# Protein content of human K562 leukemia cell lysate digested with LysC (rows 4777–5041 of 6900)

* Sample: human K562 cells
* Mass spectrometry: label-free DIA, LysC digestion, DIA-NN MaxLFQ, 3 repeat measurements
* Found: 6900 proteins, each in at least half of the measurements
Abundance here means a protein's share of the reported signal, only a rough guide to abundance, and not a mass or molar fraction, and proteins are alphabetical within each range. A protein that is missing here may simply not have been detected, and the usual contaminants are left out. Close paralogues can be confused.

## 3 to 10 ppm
ABITRAM (Protein Abitram) [Q9NX38]; AFF4 (AF4/FMR2 family member 4) [Q9UHB7]; AHCYL2 (Adenosylhomocysteinase 3) [Q96HN2]; ALG11 (GDP-Man:Man(3)GlcNAc(2)-PP-Dol alpha-1,2-mannosyltransferase) [Q2TAA5]; ALG9 (Alpha-1,2-mannosyltransferase ALG9) [Q9H6U8]; AMDHD2 (N-acetylglucosamine-6-phosphate deacetylase) [Q9Y303]; ANKRD13A (Ankyrin repeat domain-containing protein 13A) [Q8IZ07]; ANKRD52 (Serine/threonine-protein phosphatase 6 regulatory ankyrin repeat subunit C) [Q8NB46]; AP3S2 (AP-3 complex subunit sigma-2) [P59780]; AP4E1 (AP-4 complex subunit epsilon-1) [Q9UPM8]; APLP2 (Amyloid beta precursor like protein 2) [Q06481]; APTX (Aprataxin) [Q7Z2E3]; ARFGEF2 (Brefeldin A-inhibited guanine nucleotide-exchange protein 2) [Q9Y6D5]; ARHGAP5 (Rho GTPase-activating protein 5) [Q13017]; ARL5A (ADP-ribosylation factor-like protein 5A) [Q9Y689]; ATE1 (Arginyl-tRNA--protein transferase 1) [O95260]; ATP2C1 (Calcium-transporting ATPase type 2C member 1) [P98194]; ATP6AP2 (Renin receptor) [O75787]; BCL7B (B-cell CLL/lymphoma 7 protein family member B) [Q9BQE9]; BIN3 (Bridging integrator 3) [Q9NQY0]; BORCS5 (BLOC-1-related complex subunit 5) [Q969J3].
BRAT1 (Integrator complex assembly factor BRAT1) [Q6PJG6]; BRD9 (Bromodomain-containing protein 9) [Q9H8M2]; BRMS1L (Breast cancer metastasis-suppressor 1-like protein) [Q5PSV4]; C2CD2L (Phospholipid transfer protein C2CD2L) [O14523]; C2CD5 (C2 domain-containing protein 5) [Q86YS7]; CALCOCO1 (Calcium-binding and coiled-coil domain-containing protein 1) [Q9P1Z2]; CANT1 (Soluble calcium-activated nucleotidase 1) [Q8WVQ1]; CBFA2T3 (Protein CBFA2T3) [O75081]; CCDC32 (Coiled-coil domain-containing protein 32) [Q9BV29]; CCNL1 (Cyclin-L1) [Q9UK58]; CCNY (Cyclin-Y) [Q8ND76]; CDK17 (Cyclin-dependent kinase 17) [Q00537]; CDK19 (Cyclin-dependent kinase 19) [Q9BWU1]; CDK8 (Cyclin-dependent kinase 8) [P49336]; CERS6 (Ceramide synthase 6) [Q6ZMG9]; CISD3 (CDGSH iron-sulfur domain-containing protein 3, mitochondrial) [P0C7P0]; CLCN7 (H(+)/Cl(-) exchange transporter 7) [P51798]; CLK1 (Dual specificity protein kinase CLK1) [P49759]; CMPK2 (UMP-CMP kinase 2, mitochondrial) [Q5EBM0]; COMMD1 (COMM domain-containing protein 1) [Q8N668]; COMMD4 (COMM domain-containing protein 4) [Q9H0A8].
COQ6 (Ubiquinone biosynthesis monooxygenase COQ6, mitochondrial) [Q9Y2Z9]; CPEB4 (Cytoplasmic polyadenylation element-binding protein 4) [Q17RY0]; CSPP1 (Centrosome and spindle pole-associated protein 1) [Q1MSJ5]; CXorf38 (Uncharacterized protein CXorf38) [Q8TB03]; CYTH1 (Cytohesin-1) [Q15438]; DAPK3 (Death-associated protein kinase 3) [O43293]; DCUN1D4 (DCN1-like protein 4) [Q92564]; DDX28 (Probable ATP-dependent RNA helicase DDX28) [Q9NUL7]; DEUP1 (Deuterosome assembly protein 1) [Q05D60]; DFFB (DNA fragmentation factor subunit beta) [O76075]; DHRS1 (Dehydrogenase/reductase SDR family member 1) [Q96LJ7]; DHX33 (ATP-dependent RNA helicase DHX33) [Q9H6R0]; DIS3L (DIS3-like exonuclease 1) [Q8TF46]; DNAAF2 (Protein kintoun) [Q9NVR5]; DNAJC16 (DnaJ homolog subfamily C member 16) [Q9Y2G8]; DOK1 (Docking protein 1) [Q99704]; DPF1 (Zinc finger protein neuro-d4) [Q92782]; DPP7 (Dipeptidyl peptidase 2) [Q9UHL4]; DSCC1 (Sister chromatid cohesion protein DCC1) [Q9BVC3]; DSTYK (Dual serine/threonine and tyrosine protein kinase) [Q6XUX3]; DTWD2 (tRNA-uridine aminocarboxypropyltransferase 2) [Q8NBA8].
DYNC1LI2 (Cytoplasmic dynein 1 light intermediate chain 2) [O43237]; ECT2 (Protein ECT2) [Q9H8V3]; EHBP1L1 (EH domain-binding protein 1-like protein 1) [Q8N3D4]; EIF4ENIF1 (Eukaryotic translation initiation factor 4E transporter) [Q9NRA8]; EIF4G3 (Eukaryotic translation initiation factor 4 gamma 3) [O43432]; ENGASE (Cytosolic endo-beta-N-acetylglucosaminidase) [Q8NFI3]; ENOSF1 (Mitochondrial enolase superfamily member 1) [Q7L5Y1]; EPM2AIP1 (EPM2A-interacting protein 1) [Q7L775]; ERCC4 (DNA repair endonuclease XPF) [Q92889]; ERCC5 (DNA excision repair protein ERCC-5) [P28715]; ETV4 (ETS translocation variant 4) [P43268]; FAM193B (Protein FAM193B) [Q96PV7]; FAM20B (Glycosaminoglycan xylosylkinase) [O75063]; FAM78A (Protein FAM78A) [Q5JUQ0]; FAM91A1 (Protein FAM91A1) [Q658Y4]; FANCB (Fanconi anemia group B protein) [Q8NB91]; FASTKD1 (FAST kinase domain-containing protein 1, mitochondrial) [Q53R41]; FBXL12 (F-box/LRR-repeat protein 12) [Q9NXK8]; FBXL20 (F-box/LRR-repeat protein 20) [Q96IG2]; FBXO30 (F-box only protein 30) [Q8TB52]; FBXO5 (F-box only protein 5) [Q9UKT4].
FGF2 (Fibroblast growth factor 2) [P09038]; FNDC3A (Fibronectin type-III domain-containing protein 3A) [Q9Y2H6]; FYCO1 (FYVE and coiled-coil domain-containing protein 1) [Q9BQS8]; GALNT1 (Polypeptide N-acetylgalactosaminyltransferase 1) [Q10472]; GATAD1 (GATA zinc finger domain-containing protein 1) [Q8WUU5]; GCC1 (GRIP and coiled-coil domain-containing protein 1) [Q96CN9]; GFI1B (Zinc finger protein Gfi-1b) [Q5VTD9]; GIT2 (ARF GTPase-activating protein GIT2) [Q14161]; GLUD2 (Glutamate dehydrogenase 2, mitochondrial) [P49448]; GM2A (Ganglioside GM2 activator) [P17900]; GNPDA2 (Glucosamine-6-phosphate deaminase 2) [Q8TDQ7]; GOLGA1 (Golgin subfamily A member 1) [Q92805]; GPATCH1 (G patch domain-containing protein 1) [Q9BRR8]; GUSB (Beta-glucuronidase) [P08236]; HELZ (Probable helicase with zinc finger domain) [P42694]; HEMK2 (Methyltransferase HEMK2) [Q9Y5N5]; HEPH (Hephaestin) [Q9BQS7]; HIGD1A (HIG1 domain family member 1A, mitochondrial) [Q9Y241]; HJURP (Holliday junction recognition protein) [Q8NCD3]; HMBOX1 (Homeobox-containing protein 1) [Q6NT76]; HSD17B7 (3-keto-steroid reductase/17-beta-hydroxysteroid dehydrogenase 7) [P56937].
HUS1 (Checkpoint protein HUS1) [O60921]; ICMT (Protein-S-isoprenylcysteine O-methyltransferase) [O60725]; IFT74 (Intraflagellar transport protein 74 homolog) [Q96LB3]; INHBE (Inhibin beta E chain) [P58166]; INTS6 (Integrator complex subunit 6) [Q9UL03]; ITFG1 (T-cell immunomodulatory protein) [Q8TB96]; ITGB5 (Integrin beta-5) [P18084]; ITPRIP (Inositol 1,4,5-trisphosphate receptor-interacting protein) [Q8IWB1]; JAK2 (Tyrosine-protein kinase JAK2) [O60674]; KANSL1 (KAT8 regulatory NSL complex subunit 1) [Q7Z3B3]; KAT5 (Histone acetyltransferase KAT5) [Q92993]; KAT7 (Histone acetyltransferase KAT7) [O95251]; KDM2A (Lysine-specific demethylase 2A) [Q9Y2K7]; KDM4A (Lysine-specific demethylase 4A) [O75164]; KDM5C (Lysine-specific demethylase 5C) [P41229]; KIAA0319L (Dyslexia-associated protein KIAA0319-like protein) [Q8IZA0]; KIF13B (Kinesin-like protein KIF13B) [Q9NQT8]; KIFAP3 (Kinesin-associated protein 3) [Q92845]; KLHL7 (Kelch-like protein 7) [Q8IXQ5]; KMT2A (Histone-lysine N-methyltransferase 2A) [Q03164]; KPTN (KICSTOR complex protein kaptin) [Q9Y664].
LAMB1 (Laminin subunit beta-1) [P07942]; LIN37 (Protein lin-37 homolog) [Q96GY3]; LPIN2 (Phosphatidate phosphatase LPIN2) [Q92539]; LRRC8D (Volume-regulated anion channel subunit LRRC8D) [Q7L1W4]; LUM (Lumican) [P51884]; LYSMD2 (LysM and putative peptidoglycan-binding domain-containing protein 2) [Q8IV50]; MAD2L2 (Mitotic spindle assembly checkpoint protein MAD2B) [Q9UI95]; MARF1 (Meiosis regulator and mRNA stability factor 1) [Q9Y4F3]; MAU2 (MAU2 chromatid cohesion factor homolog) [Q9Y6X3]; MED10 (Mediator of RNA polymerase II transcription subunit 10) [Q9BTT4]; MED13 (Mediator of RNA polymerase II transcription subunit 13) [Q9UHV7]; MED16 (Mediator of RNA polymerase II transcription subunit 16) [Q9Y2X0]; MED27 (Mediator of RNA polymerase II transcription subunit 27) [Q6P2C8]; MED31 (Mediator of RNA polymerase II transcription subunit 31) [Q9Y3C7]; METAP1D (Methionine aminopeptidase 1D, mitochondrial) [Q6UB28]; METTL17 (Ribosome assembly protein METTL17, mitochondrial) [Q9H7H0]; METTL8 (tRNA N(3)-cytidine methyltransferase METTL8, mitochondrial) [Q9H825]; MICAL3 ([F-actin]-monooxygenase MICAL3) [Q7RTP6]; MIS18BP1 (Mis18-binding protein 1) [Q6P0N0]; MKNK1 (MAP kinase-interacting serine/threonine-protein kinase 1) [Q9BUB5]; MOB2 (MOB kinase activator 2) [Q70IA6].
MRS2 (Magnesium transporter MRS2 homolog, mitochondrial) [Q9HD23]; MSL1 (Male-specific lethal 1 homolog) [Q68DK7]; MT-ND4 (NADH-ubiquinone oxidoreductase chain 4) [P03905]; MTFR1 (Mitochondrial fission regulator 1) [Q15390]; MTM1 (Myotubularin) [Q13496]; NADK (NAD kinase) [O95544]; NADSYN1 (Glutamine-dependent NAD(+) synthetase) [Q6IA69]; NCAPH2 (Condensin-2 complex subunit H2) [Q6IBW4]; NCKAP5L (Nck-associated protein 5-like) [Q9HCH0]; NCOA1 (Nuclear receptor coactivator 1) [Q15788]; NDE1 (Nuclear distribution protein nudE homolog 1) [Q9NXR1]; NEDD1 (Protein NEDD1) [Q8NHV4]; NMT2 (Glycylpeptide N-tetradecanoyltransferase 2) [O60551]; NT5DC3 (5'-nucleotidase domain-containing protein 3) [Q86UY8]; ORC6 (Origin recognition complex subunit 6) [Q9Y5N6]; OTUD5 (OTU domain-containing protein 5) [Q96G74]; P4HA2 (Prolyl 4-hydroxylase subunit alpha-2) [O15460]; PANK1 (Pantothenate kinase 1) [Q8TE04]; PANK2 (Pantothenate kinase 2, mitochondrial) [Q9BZ23]; PAXIP1 (PAX-interacting protein 1) [Q6ZW49]; PDZD8 (PDZ domain-containing protein 8) [Q8NEN9].
PEF1 (Peflin) [Q9UBV8]; PEX3 (Peroxisomal biogenesis factor 3) [P56589]; PHF19 (PHD finger protein 19) [Q5T6S3]; PHRF1 (PHD and RING finger domain-containing protein 1) [Q9P1Y6]; PI4KB (Phosphatidylinositol 4-kinase beta) [Q9UBF8]; PICK1 (PRKCA-binding protein) [Q9NRD5]; PKNOX1 (Homeobox protein PKNOX1) [P55347]; PLSCR1 (Phospholipid scramblase 1) [O15162]; POGLUT2 (Protein O-glucosyltransferase 2) [Q6UW63]; POLR1F (DNA-directed RNA polymerase I subunit RPA43) [Q3B726]; POTEI (POTE ankyrin domain family member I) [P0CG38]; PRDM2 (PR domain zinc finger protein 2) [Q13029]; PRKD3 (Serine/threonine-protein kinase D3) [O94806]; PRKRIP1 (PRKR-interacting protein 1) [Q9H875]; PRORP (Mitochondrial ribonuclease P catalytic subunit) [O15091]; PRPF18 (Pre-mRNA-splicing factor 18) [Q99633]; PSRC1 (Proline/serine-rich coiled-coil protein 1) [Q6PGN9]; PTGFRN (Prostaglandin F2 receptor negative regulator) [Q9P2B2]; PUSL1 (tRNA pseudouridine synthase-like 1) [Q8N0Z8]; R3HDM1 (R3H domain-containing protein 1) [Q15032]; RAB22A (Ras-related protein Rab-22A) [Q9UL26].
RAB4B (Ras-related protein Rab-4B) [P61018]; RAD1 (Cell cycle checkpoint protein RAD1) [O60671]; RASA1 (Ras GTPase-activating protein 1) [P20936]; RASSF5 (Ras association domain-containing protein 5) [Q8WWW0]; RBL1 (Retinoblastoma-like protein 1) [P28749]; RENBP (N-acylglucosamine 2-epimerase) [P51606]; RLF (Zinc finger protein Rlf) [Q13129]; RNF123 (E3 ubiquitin-protein ligase RNF123) [Q5XPI4]; RNF34 (E3 ubiquitin-protein ligase RNF34) [Q969K3]; RTL8C/RTL8A (Retrotransposon Gag-like protein 8C) [A6ZKI3]; RUSF1 (RUS family member 1) [Q96GQ5]; RXRA (Retinoic acid receptor RXR-alpha) [P19793]; SARG (Specifically androgen-regulated gene protein) [Q9BW04]; SEC22A (Vesicle-trafficking protein SEC22a) [Q96IW7]; SH3BP5L (SH3 domain-binding protein 5-like) [Q7L8J4]; SHB (SH2 domain-containing adapter protein B) [Q15464]; SKA2 (Spindle and kinetochore-associated protein 2) [Q8WVK7]; SKAP2 (Src kinase-associated phosphoprotein 2) [O75563]; SLC25A19 (Mitochondrial thiamine pyrophosphate carrier) [Q9HC21]; SLC25A25 (Mitochondrial adenyl nucleotide antiporter SLC25A25) [Q6KCM7]; SLC25A42 (Mitochondrial coenzyme A transporter SLC25A42) [Q86VD7].
SLC29A1 (Equilibrative nucleoside transporter 1) [Q99808]; SLC35F2 (Solute carrier family 35 member F2) [Q8IXU6]; SLC39A10 (Zinc transporter ZIP10) [Q9ULF5]; SLC7A6OS (Probable RNA polymerase II nuclear localization protein SLC7A6OS) [Q96CW6]; SMAD5 (Mothers against decapentaplegic homolog 5) [Q99717]; SMARCAL1 (SWI/SNF-related matrix-associated actin-dependent regulator of chromatin subfamily A-like protein 1) [Q9NZC9]; SMPD4 (Sphingomyelin phosphodiesterase 4) [Q9NXE4]; SNX24 (Sorting nexin-24) [Q9Y343]; SORBS1 (Sorbin and SH3 domain-containing protein 1) [Q9BX66]; SPG7 (Mitochondrial inner membrane m-AAA protease component paraplegin) [Q9UQ90]; SPOUT1 (28S rRNA (uridine-N(3))-methyltransferase) [Q5T280]; SPRYD7 (SPRY domain-containing protein 7) [Q5W111]; SRFBP1 (Serum response factor-binding protein 1) [Q8NEF9]; STARD3 (StAR-related lipid transfer protein 3) [Q14849]; STARD8 (StAR-related lipid transfer protein 8) [Q92502]; STK11 (Serine/threonine-protein kinase STK11) [Q15831]; STXBP4 (Syntaxin-binding protein 4) [Q6ZWJ1]; SYNJ2 (Synaptojanin-2) [O15056]; SYTL4 (Synaptotagmin-like protein 4) [Q96C24]; TASOR2 (Protein TASOR 2) [Q5VWN6]; TCF12 (Transcription factor 12) [Q99081].
TMEM120A (Transmembrane protein 120A) [Q9BXJ8]; TNFAIP3 (Tumor necrosis factor alpha-induced protein 3) [P21580]; TOPORS (E3 ubiquitin-protein ligase Topors) [Q9NS56]; TRA2A (Transformer-2 protein homolog alpha) [Q13595]; TRADD (Tumor necrosis factor receptor type 1-associated DEATH domain protein) [Q15628]; TRAPPC1 (Trafficking protein particle complex subunit 1) [Q9Y5R8]; TRAPPC6A (Trafficking protein particle complex subunit 6A) [O75865]; TRMT11 (tRNA (guanine(10)-N(2))-methyltransferase TRMT11) [Q7Z4G4]; TRMT61B (tRNA (adenine(58)-N(1))-methyltransferase, mitochondrial) [Q9BVS5]; TRNAU1AP (tRNA selenocysteine 1-associated protein 1) [Q9NX07]; TUBE1 (Tubulin epsilon chain) [Q9UJT0]; TUSC3 (Dolichyl-diphosphooligosaccharide--protein glycosyltransferase subunit TUSC3) [Q13454]; UAP1L1 (UDP-N-acetylhexosamine pyrophosphorylase-like protein 1) [Q3KQV9]; UBR3 (E3 ubiquitin-protein ligase UBR3) [Q6ZT12]; UNC119B (Protein unc-119 homolog B) [A6NIH7]; URB1 (Nucleolar pre-ribosomal-associated protein 1) [O60287]; VPS26B (Vacuolar protein sorting-associated protein 26B) [Q4G0F5]; VPS41 (Vacuolar protein sorting-associated protein 41 homolog) [P49754]; VRK3 (Serine/threonine-protein kinase VRK3) [Q8IV63]; VTI1B (Vesicle transport through interaction with t-SNAREs homolog 1B) [Q9UEU0]; WASL (Actin nucleation-promoting factor WASL) [O00401].
XPO6 (Exportin-6) [Q96QU8]; YPEL5 (Protein yippee-like 5) [P62699]; ZFAND6 (AN1-type zinc finger protein 6) [Q6FIF0]; ZNF121 (Zinc finger protein 121) [P58317]; ZNF280A (Zinc finger protein 280A) [P59817]; ZNF292 (Zinc finger protein 292) [O60281]; ZNF507 (Zinc finger protein 507) [Q8TCN5]; ZNF574 (Zinc finger protein 574) [Q6ZN55]; ZNF800 (Zinc finger protein 800) [Q2TB10]; ZNF865 (Zinc finger protein 865) [P0CJ78]; ZNG1B (Zinc-regulated GTPase metalloprotein activator 1B) [Q8IUF1]; ZNHIT6 (Box C/D snoRNA protein 1) [Q9NWK9]; ZNRF2 (E3 ubiquitin-protein ligase ZNRF2) [Q8NHG8].